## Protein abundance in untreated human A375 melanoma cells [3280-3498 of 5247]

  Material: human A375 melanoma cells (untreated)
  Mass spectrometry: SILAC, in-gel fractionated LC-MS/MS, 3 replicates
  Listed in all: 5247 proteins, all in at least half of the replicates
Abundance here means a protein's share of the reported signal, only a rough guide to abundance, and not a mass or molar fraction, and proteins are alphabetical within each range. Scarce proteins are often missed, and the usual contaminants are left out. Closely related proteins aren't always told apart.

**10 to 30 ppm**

| Symbol | Protein |
| --- | --- |
| ATXN2 | Ataxin-2 |
| EPB41L3 | Band 4.1-like protein 3 |
| PCYOX1L | Prenylcysteine oxidase 1-like |
| TSPAN14 | Tetraspanin-14 |
| USP4 | Ubiquitin carboxyl-terminal hydrolase 4 |
| VPS11 | Vacuolar protein sorting-associated protein 11 homolog |

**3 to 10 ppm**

| Gene name | Protein name |
| --- | --- |
| ACBD5 | Acyl-CoA-binding domain-containing protein 5 |
| ADGRG1 | Adhesion G-protein coupled receptor G1 |
| ADNP | Activity-dependent neuroprotector homeobox protein |
| AFAP1L2 | Actin filament-associated protein 1-like 2 |
| AFDN | Afadin |
| AGAP3 | Arf-GAP with GTPase, ANK repeat and PH domain-containing protein 3 |
| AHR | Aryl hydrocarbon receptor |
| AKT1S1 | Proline-rich AKT1 substrate 1 |
| ANKRD27 | Ankyrin repeat domain-containing protein 27 |
| ANKRD52 | Serine/threonine-protein phosphatase 6 regulatory ankyrin repeat subunit C |
| APOOL | MICOS complex subunit MIC27 |
| APPL2 | DCC-interacting protein 13-beta |
| ARGLU1 | Arginine and glutamate-rich protein 1 |
| ARHGAP17 | Rho GTPase-activating protein 17 |
| ARL6IP4 | ADP-ribosylation factor-like protein 6-interacting protein 4 |
| ARMC9 | LisH domain-containing protein ARMC9 |
| ARMCX3 | Armadillo repeat-containing X-linked protein 3 |
| ARPIN | Arpin |
| ARRB1 | Beta-arrestin-1 |
| ATAD3B | ATPase family AAA domain-containing protein 3B |
| ATP5MF | ATP synthase F(0) complex subunit f, mitochondrial |
| ATPAF2 | ATP synthase mitochondrial F1 complex assembly factor 2 |
| BAIAP2L1 | BAR/IMD domain-containing adapter protein 2-like 1 |
| BCKDHA | 2-oxoisovalerate dehydrogenase subunit alpha, mitochondrial |
| BOLA3 | BolA-like protein 3 |
| CARD19 | Caspase recruitment domain-containing protein 19 |
| CD58 | Lymphocyte function-associated antigen 3 |
| CDC27 | Cell division cycle protein 27 homolog |
| CDC34 | Ubiquitin-conjugating enzyme E2 R1 |
| CHCHD4 | Mitochondrial intermembrane space import and assembly protein 40 |
| CHMP3 | Charged multivesicular body protein 3 |
| CHRAC1 | Chromatin accessibility complex protein 1 |
| CHUK | Inhibitor of nuclear factor kappa-B kinase subunit alpha |
| CLP1 | Polyribonucleotide 5'-hydroxyl-kinase Clp1 |
| COA6 | Cytochrome c oxidase assembly factor 6 homolog |
| COG2 | Conserved oligomeric Golgi complex subunit 2 |
| COMMD10 | COMM domain-containing protein 10 |
| COMMD4 | COMM domain-containing protein 4 |
| COMMD7 | COMM domain-containing protein 7 |
| COPS7B | COP9 signalosome complex subunit 7b |
| CRLF3 | Cytokine receptor-like factor 3 |
| CTPS2 | CTP synthase 2 |
| CUTC | Copper homeostasis protein cutC homolog |
| CWC27 | Spliceosome-associated protein CWC27 homolog |
| CXorf38 | Uncharacterized protein CXorf38 |
| DBT | Lipoamide acyltransferase component of branched-chain alpha-keto acid dehydrogenase complex, mitochondrial |
| DENND10/DENND10P1 | DENN domain-containing protein 10 |
| DNAJB4 | DnaJ homolog subfamily B member 4 |
| DOCK4 | Dedicator of cytokinesis protein 4 |
| DPP7 | Dipeptidyl peptidase 2 |
| ECE1 | Endothelin-converting enzyme 1 |
| EDC3 | Enhancer of mRNA-decapping protein 3 |
| EDEM3 | ER degradation-enhancing alpha-mannosidase-like protein 3 |
| EIPR1 | EARP and GARP complex-interacting protein 1 |
| ELMO2 | Engulfment and cell motility protein 2 |
| ELMOD2 | ELMO domain-containing protein 2 |
| ENG | Endoglin |
| ENSA | Alpha-endosulfine |
| ESF1 | ESF1 homolog |
| FBXO7 | F-box only protein 7 |
| FHL1 | Four and a half LIM domains protein 1 |
| FHL3 | Four and a half LIM domains protein 3 |
| FITM2 | Acyl-coenzyme A diphosphatase FITM2 |
| FKBP5 | Peptidyl-prolyl cis-trans isomerase FKBP5 |
| FYCO1 | FYVE and coiled-coil domain-containing protein 1 |
| GABPA | GA-binding protein alpha chain |
| GALNS | N-acetylgalactosamine-6-sulfatase |
| GCC1 | GRIP and coiled-coil domain-containing protein 1 |
| GEMIN7 | Gem-associated protein 7 |
| GID8 | Glucose-induced degradation protein 8 homolog |
| GLA | Alpha-galactosidase A |
| GLMN | Glomulin |
| GLTP | Glycolipid transfer protein |
| GNPDA2 | Glucosamine-6-phosphate deaminase 2 |
| GOLGA5 | Golgin subfamily A member 5 |
| GOLGA7 | Golgin subfamily A member 7 |
| GRK2 | Beta-adrenergic receptor kinase 1 |
| GSPT2 | Eukaryotic peptide chain release factor GTP-binding subunit ERF3B |
| GUSB | Beta-glucuronidase |
| H1-0 | Histone H1.0 |
| HEATR5B | HEAT repeat-containing protein 5B |
| HECTD3 | E3 ubiquitin-protein ligase HECTD3 |
| HIF1AN | Hypoxia-inducible factor 1-alpha inhibitor |
| HIKESHI | Protein Hikeshi |
| HNRNPH2 | Heterogeneous nuclear ribonucleoprotein H2 |
| HSPA12A | Heat shock 70 kDa protein 12A |
| HTRA2 | Serine protease HTRA2, mitochondrial |
| IAH1 | Isoamyl acetate-hydrolyzing esterase 1 homolog |
| IKBKG | NF-kappa-B essential modulator |
| IMPACT | Protein IMPACT |
| INF2 | Inverted formin-2 |
| INTS13 | Integrator complex subunit 13 |
| INTS7 | Integrator complex subunit 7 |
| ISG15 | Ubiquitin-like protein ISG15 |
| ISOC1 | Isochorismatase domain-containing protein 1 |
| KDELR1/KDELR2 | ER lumen protein-retaining receptor 1 |
| KDM3B | Lysine-specific demethylase 3B |
| KIF2C | Kinesin-like protein KIF2C |
| LCLAT1 | Lysocardiolipin acyltransferase 1 |
| LEMD2 | LEM domain-containing protein 2 |
| LSM5 | U6 snRNA-associated Sm-like protein LSm5 |
| LUZP1 | Leucine zipper protein 1 |
| MACROD1 | ADP-ribose glycohydrolase MACROD1 |
| MAP1A | Microtubule-associated protein 1A |
| MARCKSL1 | MARCKS-related protein |
| MCAT | Malonyl-CoA-acyl carrier protein transacylase, mitochondrial |
| MCC | Colorectal mutant cancer protein |
| MED22 | Mediator of RNA polymerase II transcription subunit 22 |
| MED24 | Mediator of RNA polymerase II transcription subunit 24 |
| METTL1 | tRNA (guanine-N(7)-)-methyltransferase |
| MICOS10 | MICOS complex subunit MIC10 |
| MPHOSPH6 | M-phase phosphoprotein 6 |
| MYO1D | Unconventional myosin-Id |
| MYOM1 | Myomesin-1 |
| NAPRT | Nicotinate phosphoribosyltransferase |
| NCK1 | SH2/SH3 adapter protein NCK1 |
| NCS1 | Neuronal calcium sensor 1 |
| NDC80 | Kinetochore protein NDC80 homolog |
| NHP2 | H/ACA ribonucleoprotein complex subunit 2 |
| NHSL1 | NHS-like protein 1 |
| NOC2L | Nucleolar complex protein 2 homolog |
| NOL3 | Nucleolar protein 3 |
| NOL9 | Polynucleotide 5'-hydroxyl-kinase NOL9 |
| NOP14 | Nucleolar protein 14 |
| OAS3 | 2'-5'-oligoadenylate synthase 3 |
| OCRL | Inositol polyphosphate 5-phosphatase OCRL |
| OSTF1 | Osteoclast-stimulating factor 1 |
| OVCA2 | Esterase OVCA2 |
| PAK4 | Serine/threonine-protein kinase PAK 4 |
| PARN | Poly(A)-specific ribonuclease PARN |
| PCBD1 | Pterin-4-alpha-carbinolamine dehydratase |
| PDCL | Phosducin-like protein |
| PDLIM5 | PDZ and LIM domain protein 5 |
| PDRG1 | p53 and DNA damage-regulated protein 1 |
| PEX16 | Peroxisomal membrane protein PEX16 |
| PIK3CA | Phosphatidylinositol 4,5-bisphosphate 3-kinase catalytic subunit alpha isoform |
| PLEKHO2 | Pleckstrin homology domain-containing family O member 2 |
| PNKP | Bifunctional polynucleotide phosphatase/kinase |
| POLR2L | DNA-directed RNA polymerases I, II, and III subunit RPABC5 |
| POLRMT | DNA-directed RNA polymerase, mitochondrial |
| PPIP5K2 | Inositol hexakisphosphate and diphosphoinositol-pentakisphosphate kinase 2 |
| PPP1R2B/PPP1R2 | Protein phosphatase inhibitor 2 family member B |
| PPP6R1 | Serine/threonine-protein phosphatase 6 regulatory subunit 1 |
| PRIM2 | DNA primase large subunit |
| PRKD1 | Serine/threonine-protein kinase D1 |
| PUM1 | Pumilio homolog 1 |
| QRICH1 | Transcriptional regulator QRICH1 |
| RAB39A | Ras-related protein Rab-39A |
| RAB6B | Ras-related protein Rab-6B |
| RAB9A | Ras-related protein Rab-9A |
| RABL6 | Rab-like protein 6 |
| RANBP9 | Ran-binding protein 9 |
| RBBP6 | E3 ubiquitin-protein ligase RBBP6 |
| RBM42 | RNA-binding protein 42 |
| REPS1 | RalBP1-associated Eps domain-containing protein 1 |
| RFC1 | Replication factor C subunit 1 |
| RIMOC1 | RAB7A-interacting MON1-CCZ1 complex subunit 1 |
| RNASEH2B | Ribonuclease H2 subunit B |
| RPF2 | Ribosome production factor 2 homolog |
| RUSF1 | RUS family member 1 |
| SAMHD1 | Deoxynucleoside triphosphate triphosphohydrolase SAMHD1 |
| SCAF8 | SR-related and CTD-associated factor 8 |
| SCD | Stearoyl-CoA desaturase |
| SDF2 | Stromal cell-derived factor 2 |
| SLC6A6 | Sodium- and chloride-dependent taurine transporter |
| SLC6A8 | Sodium- and chloride-dependent creatine transporter 1 |
| SMG9 | Nonsense-mediated mRNA decay factor SMG9 |
| SMN1 | Survival motor neuron protein |
| SPAG7 | Sperm-associated antigen 7 |
| SPRY2 | Protein sprouty homolog 2 |
| SRP19 | Signal recognition particle 19 kDa protein |
| SRXN1 | Sulfiredoxin-1 |
| STAT2 | Signal transducer and activator of transcription 2 |
| STRN4 | Striatin-4 |
| TAB1 | TGF-beta-activated kinase 1 and MAP3K7-binding protein 1 |
| TACC2 | Transforming acidic coiled-coil-containing protein 2 |
| TAP1 | Antigen peptide transporter 1 |
| TBC1D10B | TBC1 domain family member 10B |
| TBC1D5 | TBC1 domain family member 5 |
| TBCC | Tubulin-specific chaperone C |
| TGM2 | Protein-glutamine gamma-glutamyltransferase 2 |
| TGOLN2 | Trans-Golgi network integral membrane protein 2 |
| TIA1 | Cytotoxic granule associated RNA binding protein TIA1 |
| TIAM2 | Rho guanine nucleotide exchange factor TIAM2 |
| TMEM256 | Transmembrane protein 256 |
| TMEM87A | Transmembrane protein 87A |
| TRADD | Tumor necrosis factor receptor type 1-associated DEATH domain protein |
| TRAPPC1 | Trafficking protein particle complex subunit 1 |
| TRIM2 | Tripartite motif-containing protein 2 |
| TRIM33 | E3 ubiquitin-protein ligase TRIM33 |
| TSC22D1 | TSC22 domain family protein 1 |
| TTC19 | Tetratricopeptide repeat protein 19, mitochondrial |
| TTC27 | Tetratricopeptide repeat protein 27 |
| TXNL4A | Thioredoxin-like protein 4A |
| UBE2E1 | Ubiquitin-conjugating enzyme E2 E1 |
| UBL7 | Ubiquitin-like protein 7 |
| UBXN7 | UBX domain-containing protein 7 |
| UNC119B | Protein unc-119 homolog B |
| UQCC1 | Ubiquinol-cytochrome c reductase complex assembly factor 1 |
| UQCC2 | Ubiquinol-cytochrome c reductase complex assembly factor 2 |
| UXT | Protein UXT |
| VAMP4 | Vesicle-associated membrane protein 4 |
| VAMP5 | Vesicle-associated membrane protein 5 |
| VPS37B | Vacuolar protein sorting-associated protein 37B |
| VPS50 | Syndetin |
| WAPL | Wings apart-like protein homolog |
| WASHC2C | WASH complex subunit 2C |
| ZC3H7A | Zinc finger CCCH domain-containing protein 7A |
| ZFC3H1 | Zinc finger C3H1 domain-containing protein |
| ZFPL1 | Zinc finger protein-like 1 |
| ZNF385A | Zinc finger protein 385A |
| ZNF598 | E3 ubiquitin-protein ligase ZNF598 |
| ZWILCH | Protein zwilch homolog |